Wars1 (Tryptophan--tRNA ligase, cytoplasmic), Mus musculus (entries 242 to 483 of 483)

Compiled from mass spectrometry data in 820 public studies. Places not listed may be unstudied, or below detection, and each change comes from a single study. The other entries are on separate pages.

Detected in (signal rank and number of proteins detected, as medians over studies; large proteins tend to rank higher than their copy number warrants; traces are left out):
• heart: no. 1100 of 3800 (30 studies, middle half 890 to 1300)
• mesangial cells: no. 1000 of 3500 (1 study)
• blood plasma: no. 850 of 2400 (1 study)
• Pfa1 embryonic fibroblasts: no. 760 of 1900 (1 study)
• gonadal white adipocytes: no. 1500 of 7600 (1 study)
• caudate putamen: no. 670 of 1500 (1 study)
• gonadal white adipose tissue: no. 570 of 1000 (1 study)
• mIMCD-3 cells: no. 1200 of 5100 (2 studies, 650 to 1800)
• heart endothelial cells: no. 510 of 820 (1 study)
• 2-cell embryo: no. 760 of 1800 (2 studies, 620 to 900)
• tibialis anterior muscle: no. 780 of 1900 (4 studies, 520 to 950)
• thalamus: no. 700 of 1500 (1 study)
• blood basophils: no. 1100 of 3700 (1 study)
• Hoxb8-derived neutrophils: no. 1100 of 3900 (1 study)
• colon tuft cells: no. 520 of 830 (1 study)
• aorta: no. 1200 of 4000 (4 studies, 940 to 1700)
• cecal submucosal edema: no. 840 of 2100 (1 study)
• sublingual gland: no. 1200 of 3900 (1 study)
• 8-cell embryo: no. 810 of 1900 (4 studies, 750 to 1200)
• ovary: no. 1500 of 6900 (2 studies, 1200 to 1900)
• AML cells: no. 1400 of 5600 (1 study)
• renal proximal tubule cells: no. 840 of 2000 (1 study)
• bone marrow-derived dendritic cells: no. 1000 of 2900 (2 studies, 970 to 1000)
• cardiomyocytes: no. 800 of 1800 (3 studies, 550 to 860)
• 4-cell embryo: no. 790 of 1700 (4 studies, 630 to 1100)
• RAW264.7 cells (Mus musculus with Streptococcus suis): no. 1000 of 2800 (1 study)
• leukemia stem cells: no. 1500 of 6100 (2 studies, 1200 to 1800)
• alveolar macrophages: no. 1200 of 4000 (1 study)
• kidney: no. 1400 of 5100 (25 studies, middle half 1100 to 1600)
• 1-cell embryo: no. 860 of 2000 (2 studies, 770 to 960)
• aortic arch: no. 800 of 1700 (1 study)
• bone marrow neutrophils: no. 1200 of 4000 (3 studies, 950 to 1900)
• bone marrow-derived dendritic cells (Mus musculus with Murine coronavirus): no. 1000 of 2600 (1 study)
• cortical GFP-negative cells: no. 1300 of 3900 (2 studies, 780 to 1700)
• motor cortex: no. 910 of 2100 (1 study)
• LSK hematopoietic stem and progenitor cells: no. 780 of 1500 (1 study)
• reprogrammed hepatocytes: no. 1200 of 3800 (1 study)
• GT1-7 cells: no. 1200 of 3700 (1 study)
• MPC3 cells: no. 1000 of 2500 (1 study)
• KPK cells: no. 1200 of 3700 (1 study)
• extensor digitorum longus muscle: no. 1200 of 3400 (2 studies, 1100 to 1200)
• bone marrow: no. 1400 of 4400 (4 studies, 890 to 1700)
• cerebrospinal fluid: no. 880 of 1800 (1 study)
• lacrimal gland: no. 800 of 1500 (1 study)
• liver: no. 1500 of 5100 (76 studies, middle half 1200 to 1800)
• circle of Willis: no. 1300 of 4000 (1 study)
• cone photoreceptors: no. 720 of 1100 (1 study)
• small intestine epithelium: no. 1400 of 4200 (2 studies, 1100 to 1700)
• mammary tumor cells: no. 1100 of 2800 (2 studies, 1100 to 1200)
• naive CD4+ T cells: no. 1300 of 3500 (4 studies, 800 to 1800)
• triceps brachii muscle: no. 980 of 2000 (1 study)
• primary myoblasts: no. 1600 of 5000 (2 studies, 1200 to 1900)
• hippocampal slice culture: no. 920 of 1800 (1 study)
• bone marrow-derived macrophages (Mus musculus with Mycobacterium avium): no. 1000 of 2100 (1 study)
• macrophages: no. 1700 of 5500 (2 studies, 750 to 2600)
• saliva: no. 1200 of 2700 (1 study)
• marginal zone B cells: no. 1600 of 4900 (1 study)
• aortic root: no. 1100 of 2400 (1 study)
• splenic marginal zone B cells: no. 1600 of 4900 (1 study)
• Y1 cells: no. 1300 of 3400 (1 study)
• forepaw: no. 1300 of 3500 (1 study)
• RIL-175 cells: no. 990 of 1900 (1 study)
• medial prefrontal cortex: no. 1100 of 2400 (1 study)
• synovial fluid cells: no. 1300 of 3100 (1 study)
• hepatocellular carcinoma tumor: no. 770 of 1100 (1 study)
• pancreatic cancer cells: no. 2000 of 7100 (1 study)
• metaphase II oocytes: no. 950 of 1600 (1 study)
• tail tendon: no. 1100 of 2300 (1 study)
• activated CD4+ T cells: no. 1600 of 4600 (2 studies)
• hepatocytes: no. 2000 of 6600 (3 studies, 1700 to 3800)
• calvaria: no. 1600 of 4600 (1 study)
• skin: no. 1300 of 2700 (3 studies, 1100 to 1400)
• forearm bone: no. 1900 of 6400 (1 study)
• pelvis: no. 1900 of 6100 (1 study)
• pulmonary artery smooth muscle cells: no. 1200 of 2200 (1 study)
• suprachiasmatic nucleus: no. 980 of 1500 (1 study)
• Purkinje cells: no. 1300 of 2600 (1 study)
• spermatocytes: no. 2200 of 7000 (1 study)
• oocytes and preimplantation embryos: no. 1400 of 2600 (1 study)
• femur: no. 2100 of 6200 (1 study)
• flexor digitorum brevis muscle: no. 1100 of 1700 (1 study)
• kidney cortex: no. 1200 of 1800 (1 study)
• monocytic MDSCs: no. 1200 of 1900 (1 study)
• MEF cells: no. 2000 of 5100 (1 study)
• kidney abscess (Mus musculus with Staphylococcus aureus): no. 1300 of 2100 (1 study)
• superior mesenteric artery: no. 1400 of 2400 (1 study)
• primary hepatocytes: no. 2100 of 4900 (2 studies, 1400 to 2800)
• back skin: no. 1800 of 3600 (1 study)
• splenic red pulp macrophages: no. 2400 of 6400 (1 study)
• kidney (Mus musculus with Mouse kidney parvovirus): no. 1400 of 2100 (1 study)
• forebrain excitatory neurons: no. 2200 of 4700 (1 study)
• KP-1 cells: no. 2000 of 3600 (1 study)
• mammary xenograft tumor (Homo sapiens with Mus musculus): no. 3000 of 8100 (1 study)
• inhibitory forebrain neurons: no. 2300 of 3800 (1 study)
• liver-recruited macrophages: no. 2800 of 4600 (1 study)
• kidney tubules: no. 3200 of 6100 (2 studies, 3100 to 3400)
• hippocampal graft (Homo sapiens with Mus musculus): no. 4100 of 7600 (1 study)

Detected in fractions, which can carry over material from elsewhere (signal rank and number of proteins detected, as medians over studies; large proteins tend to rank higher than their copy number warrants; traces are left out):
• lung, nuclear extract: no. 260 of 7400 (1 study)
• MIN6 cells, extracellular vesicles: no. 110 of 1100 (1 study)
• Renca cells, extracellular vesicles: no. 110 of 840 (1 study)
• MIN6 cells, culture medium: no. 130 of 1100 (1 study)
• hippocampus, cytosol: no. 360 of 7800 (1 study)
• cerebral cortex, cytosol: no. 440 of 8200 (1 study)
• blood plasma, extracellular vesicles: no. 190 of 1500 (1 study)
• mesothelial cells, cytosol: no. 340 of 4200 (1 study)
• RAW264.7 osteoclast-like cells, extracellular vesicles: no. 140 of 610 (1 study)
• bone marrow, cytoplasm: no. 510 of 7300 (1 study)
• MC38 cells, culture medium: no. 270 of 1800 (1 study)
• lung, soluble fraction: no. 310 of 1900 (1 study)
• cancer-associated fibroblasts, culture medium: no. 420 of 3400 (1 study)
• cortical neurons, membranes: no. 320 of 1900 (1 study)
• brain microvessels, microvascular fragments: no. 720 of 9100 (1 study)
• small intestinal epithelial cells, cytosol: no. 560 of 4900 (1 study)
• heart, decellularized extracellular matrix: no. 430 of 2600 (1 study)
• RAW264.7 cells, phagosomes: no. 450 of 2800 (1 study)
• cortical neuron neurites, neurites: no. 570 of 4500 (1 study)
• dermal microvascular endothelial cells, extracellular vesicles: no. 510 of 3300 (1 study)
• embryonic stem cells, cytosol: no. 520 of 3300 (1 study)
• cerebral cortex, synaptoneurosomes: no. 840 of 8600 (1 study)
• lung, insoluble fraction: no. 400 of 2000 (1 study)
• SCLC cells, extracellular vesicles: no. 480 of 2300 (1 study)
• embryonic fibroblasts, cytoplasm: no. 450 of 2000 (1 study)
• gastrocnemius muscle, soluble fraction: no. 660 of 4300 (1 study)
• hippocampus, synaptosomes: no. 810 of 6400 (2 studies, 720 to 900)
• cerebral cortex, synaptosomes: no. 810 of 6400 (2 studies, 800 to 820)
• fibroblasts, culture medium: no. 440 of 1900 (2 studies, 430 to 460)
• iKras PDAC cells, OOPS organic phase: no. 530 of 2600 (1 study)
• skeletal muscle, cytosol: no. 400 of 1500 (1 study)
• Engelbreth-Holm-Swarm sarcoma, extracellular matrix: no. 440 of 1600 (1 study)
• brain endothelial cells, extracellular vesicles: no. 770 of 4900 (1 study)
• skeletal muscle, soluble fraction: no. 610 of 3100 (1 study)
• brown adipose tissue, mitochondria: no. 730 of 4300 (1 study)
• cytotoxic T cells, extracellular vesicles: no. 460 of 1500 (1 study)
• T-cell blasts, exosomes: no. 700 of 3500 (1 study)
• retina photoreceptor segments, photoreceptor segments: no. 660 of 3000 (1 study)
• spinal cord, insoluble fraction: no. 740 of 3800 (1 study)
• embryonic stem cells, nucleus: no. 780 of 4200 (1 study)
• retina outer nuclear layer, outer nuclear layer: no. 680 of 3200 (1 study)
• primary myoblasts, cytoplasm: no. 760 of 3800 (1 study)
• astrocytes, culture medium: no. 720 of 3400 (1 study)
• cortical neuron soma, soma: no. 940 of 5800 (1 study)
• intestinal organoids, mitochondria: no. 650 of 2700 (1 study)
• C2C12 cells, cytoplasm: no. 1000 of 6900 (1 study)
• iKras PDAC cells, RNA-bound proteins (OOPS interface): no. 600 of 2200 (1 study)
• mesothelial cells, membranes: no. 1000 of 6000 (1 study)
• heart, membranes: no. 940 of 4900 (1 study)
• brain and spinal cord, myelin: no. 890 of 4400 (1 study)
• liver, post-nuclear supernatant: no. 850 of 3800 (1 study)
• gonadal white adipocytes, culture medium: no. 1200 of 6900 (1 study)
• embryonic fibroblasts, membranes: no. 890 of 3700 (1 study)
• frontal cortex, synaptosomes: no. 810 of 3000 (1 study)
• brain, membranes: no. 940 of 3900 (2 studies, 590 to 1300)
• lung, extracellular vesicles: no. 920 of 3600 (1 study)
• brain, synaptic vesicles: no. 880 of 3100 (1 study)
• heart left ventricle, soluble fraction: no. 990 of 3800 (1 study)
• bone marrow neutrophils, neutrophil extracellular traps: no. 1100 of 4600 (1 study)
• kidney, nuclear extract: no. 1400 of 7200 (1 study)
• T-cell blasts, T-cell immunological synaptosomes: no. 940 of 3300 (1 study)
• small intestinal epithelial cells, membranes: no. 1300 of 6400 (1 study)
• pancreas, soluble fraction: no. 1200 of 4000 (1 study)
• bone marrow neutrophils, neutrophil extracellular traps (Mus musculus with SFTS virus): no. 1200 of 4200 (1 study)
• striatum, synaptosomes: no. 1700 of 7800 (1 study)
• inferior colliculus, synaptosome-enriched P2 fraction: no. 1400 of 4700 (1 study)
• liver, cytoplasm: no. 1600 of 6600 (1 study)
• bone marrow, membranes: no. 2400 of 8500 (1 study)

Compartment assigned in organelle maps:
• cytosol: RAW264.7 cells
• cytoplasm: liver

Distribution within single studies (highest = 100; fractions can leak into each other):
• glomerular endothelial cells 100, podocytes 66, mesangial cells 26
• skeletal muscle 100, spleen 78, cerebellum 61, kidney 60, down to heart 48
• brain 100, liver 48, kidney 45
• spleen 100, lung 88, thymus 69, kidney 13
• skeletal muscle 100, muscle-tendon junction 98, tendon 41
• BV-2 cells 100, cultured microglia 68, microglia 40
• lung 100, large intestine 81, small intestine 75, stomach 72, down to liver 27
• sciatic nerve 100, dorsal spinal cord 62, dorsal root ganglion 54, paw skin 38
• fractions of neural stem cells: cytosol 100, whole 54, nucleus 11
• fractions of 4T1 cells: small extracellular vesicles 100, large extracellular vesicles 84, 2800 g pellet 76, blebbisomes 59, down to motile vesicles 9

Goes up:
• aorta segments of adult male Ldlr-/- mice | angiotensin II infusion vs saline | 1.6-fold (n=48)
• blood plasma of C57BL/6 (Black) mice | 5 days after Trypanosoma brucei brucei infection vs before infection, in control Black mice | 7.5-fold (n=4)
• brown adipose tissue of adult mice | germline Ucp1 knockout vs wild type | 1.3-fold (n=8)
• cultured Kras-driven mouse cancer cells (PMXS vector control line) | interferon gamma vs untreated | 1.6-fold (n=3)
• isolated colonic epithelial cells of mice | Citrobacter rodentium infection (14 days) vs uninfected, in epithelial Dhps-deleted mice | 2.8-fold (n=3)
• in vitro activated cytotoxic T lymphocytes from mouse, maintained in IL-2 | Usp30 knockout vs wild type, IL-2 maintained | 1.8-fold (n=4)
• in vitro activated cytotoxic T lymphocytes from mouse, maintained in IL-2 | Usp30 knockout vs wild type, both restimulated with anti-CD3 for 4.5 h | 1.6-fold (n=4)
• in vitro activated cytotoxic T lymphocytes from mouse, maintained in IL-2 | Usp30 knockout vs wild type, both restimulated with anti-CD3 for 4.5 h plus cycloheximide | 1.6-fold (n=4)
• mouse embryonic fibroblasts and early iPSC colonies during reprogramming with Yamanaka factors | day 3 vs day 0 of reprogramming, wild-type | 1.8-fold (n=3)
• mouse embryonic fibroblasts and early iPSC colonies during reprogramming with Yamanaka factors | day 3 vs day 0 of reprogramming, CYLD-deficient | 2.6-fold (n=3)
• mouse EPP2 pancreatic cancer cells with doxycycline-induced Cas9 | Ctu1 knockout vs control, both with 50 nM rapamycin | 1.6-fold (n=5)
• mouse EPP2 pancreatic cancer cells with doxycycline-induced Cas9 | Elp3 knockout vs control, both with 50 nM rapamycin | 1.5-fold (n=5)
• kidney of adult mice | unilateral ureteral obstruction vs sham operation | 1.6-fold (n=5)
• Slc33a1 knockout KPK mouse lung cancer cells | Slc33a1 knockout with empty vector vs Slc33a1 cDNA add-back | 1.6-fold (n=3)
• liver of BALB/c nude mice | SEKI melanoma xenograft cachexia vs tumour-free controls, males | 1.3-fold (n=2)
• liver of mice | HPRT1 DsiRNA lipid nanoparticles vs no lipid nanoparticles, LDLR knockout | 1.6-fold (n=3)
• livers of adult female mice after 24 h fasting | hepatocyte Tsc1 knockout with RagA GTP vs wild type | 1.5-fold (n=4)
• liver of Ldlr-deficient mice | high-fat diet vs regular chow diet, 6 months | 2.2-fold (n=6)
• cytoplasmic fraction of livers from 3-month-old C57BL/6 mice | hepatocyte-specific Atg7 knockout vs control | 1.6-fold
• cytoplasmic fraction of livers from 3-month-old C57BL/6 mice | hepatocyte Atg7 knockout with p62 S351A vs control | 1.6-fold
• lungs of 22-week-old C57BL/6J mice | H5N1 NS1 mutant (7 d) vs mock | 6.4-fold (n=3)
• mouse macrophages in culture | Neisseria OMVs (50 µg/mL, 24 h) vs PBS | 1.6-fold (n=3)
• primary hepatocytes isolated from liver of adult male C57BL/6NTac mice and 2D-cultured vs liver of adult male C57BL/6NTac mice | 24 h 2D culture of primary hepatocytes vs whole liver | 1.6-fold (n=8)
• phagosomes isolated from RAW264.7 mouse macrophages | IFN-γ activation vs resting | 2.4-fold (n=3)

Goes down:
• primary B cells from mouse lymph nodes | activated vs naive | 2-fold (n=3)
• single pre-implantation mouse embryos | mTOR inhibitor (5 days) vs normal E4.5 | 1.8-fold (n=4)
• brain of mice | aged vs postnatal day 25 | 5.6-fold (n=3)
• C2C12 mouse myoblast cells | Zbed6 knockout vs wild type | 2-fold
• EpCAM+ colonic epithelial cells sorted from distal colon of C57BL/6 mice | wild-type C. rodentium-attached cells (6 dpi) vs uninfected | 2.3-fold (n=3)
• EpCAM+ colonic epithelial cells sorted from distal colon of C57BL/6 mice | CRM12 C. rodentium-attached cells (6 dpi) vs uninfected | 2.5-fold (n=3)
• EpCAM+ colonic epithelial cells sorted from distal colon of C57BL/6 mice | C. rodentium-attached vs non-attached cells, CRM12 infection at 6 dpi | 1.8-fold (n=3)
• mouse embryonic fibroblasts and early iPSC colonies during reprogramming with Yamanaka factors | CYLD-deficient vs wild-type, day 3 of reprogramming | 1.7-fold (n=3)
• mouse embryonic fibroblasts and early iPSC colonies during reprogramming with Yamanaka factors | CYLD-deficient vs wild-type, day 4 of reprogramming | 1.9-fold (n=3)
• neutrophils differentiated from mouse Hoxb8 cells for 4 days vs mouse Hoxb8 cell-derived progenitors, before differentiation | day 4 neutrophils vs day 0 progenitors, control cells | 2.2-fold (n=3)
• mouse MH22a hepatoma cells | tirapazamine-resistant subline (kept in 5 µM tirapazamine) vs parental line | 1.4-fold (n=3)
• mouse NIH-3T3 fibroblasts | valinomycin with oleic acid vs valinomycin alone | 1.5-fold (n=3)
• flow-sorted splenic CD4+ T cells from Plasmodium chabaudi-infected mice at day 6 of infection | activated (CD11a-positive) vs control (CD11a-negative) CD4+ T cells, in wild-type mice | 1.6-fold (n=3)

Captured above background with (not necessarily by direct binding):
• affinity pull-downs from cultured mouse cells | TBK1 pull-down vs GFP alone | 2.1-fold (n=8)
• streptavidin pull-downs of APEX2-biotinylated proteins from the striatum of adult mice with Anxa1-Cre-targeted dopamine axons | Anxa1-Cre APEX2 pull-down vs Cre-negative control, Lrrk2 G2019S vehicle | 6.9-fold (n=3)

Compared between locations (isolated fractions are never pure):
• extracellular vesicles from mouse 4T1 breast cancer cells | MoVes vs small EVs | 7.6-fold lower (n=3)
• extracellular vesicles from mouse 4T1 breast cancer cells | MoVes vs large EVs | 8.5-fold lower (n=3)
• Mus musculus | brain capillary fraction vs whole brain lysate | 3.8-fold lower (n=4)
• Mus musculus | isolated brain endothelial cells vs full brain tissue | 1.6-fold lower (n=4)
• Mus musculus synaptic membranes | cerebellum vs hippocampus, males | 1.9-fold higher (n=4)
• Mus musculus | secretory progenitors and deep crypt secretory cells vs stem cells | 1.8-fold higher (n=3)
• Mus musculus | GFP-positive interneurons vs GFP-negative cells, both sham | 1.6-fold lower (n=6)
• Mus musculus | heart vs skeletal muscle | 2.1-fold lower (n=4)
• Mus musculus | kidney vs brain | 2.2-fold lower (n=2)
• Mus musculus | kidney vs brain | 1.4-fold lower (n=2)
• Mus musculus nuclear extract | kidney vs liver, ZT4 | 1.9-fold higher (n=3)
• Mus musculus nuclear extract | kidney vs liver, ZT7 | 2.4-fold higher (n=3)
• Mus musculus | liver vs brain | 2.1-fold lower (n=2)
• Mus musculus | liver vs brain | 1.4-fold lower (n=2)
• Mus musculus | lung vs kidney | 5.6-fold higher (n=3)
• Mus musculus nuclear extract | lung vs liver, ZT7 | 14-fold higher (n=3)
• Mus musculus nuclear extract | lung vs liver, ZT10 | 4.7-fold higher (n=3)
• Mus musculus | mesangial cells vs endothelial cells | 3.5-fold lower (n=5)
• mouse neural stem cells | nucleus vs whole cell input | 4.7-fold lower (n=4)
• mouse neural stem cells | nucleus vs cytosol | 8.6-fold lower (n=4)
• Mus musculus | podocytes vs endothelial cells | 1.5-fold lower (n=5)
• Mus musculus | epithelial cell-enriched fraction vs whole jejunum tissue | 2.5-fold lower (n=9)
• Mus musculus T-cell blasts | exosomes vs parental cell lysate | 13-fold lower (n=3)
• Mus musculus T-cell blasts | TIS vs parental cell lysate | 6.6-fold lower (n=3)
• soleus muscle of mice, dissected into parts | tendon vs central muscle | 2.4-fold lower (n=4)
• soleus muscle of mice, dissected into parts | tendon vs muscle-tendon junction | 2.3-fold lower (n=4)